== Glycine max LOC100785271, 4-alpha-glucanotransferase ==

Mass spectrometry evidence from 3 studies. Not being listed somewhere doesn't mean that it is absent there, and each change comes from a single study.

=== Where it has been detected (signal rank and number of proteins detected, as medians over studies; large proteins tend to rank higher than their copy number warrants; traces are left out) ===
leaf  #1500 of 7200 (1 study)
seed  #1600 of 3500 (1 study)
root  #3700 of 5500 (1 study)